**Gallus gallus Uncharacterized protein (SMUG1)**

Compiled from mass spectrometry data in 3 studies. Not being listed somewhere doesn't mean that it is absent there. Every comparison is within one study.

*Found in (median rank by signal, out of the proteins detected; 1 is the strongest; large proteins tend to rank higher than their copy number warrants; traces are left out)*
- midbrain  #3400 of 5800 (1 study)
- brain  #4300 of 6300 (1 study)

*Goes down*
- day 15 vs day 1 of chondrogenic culture [chondrogenic micromass cultures from chicken embryonic limb bud chondroprogenitor cells]: 5.2x (n=3)
- day 6 vs day 1 of chondrogenic culture [chondrogenic micromass cultures from chicken embryonic limb bud chondroprogenitor cells]: 2x (n=3)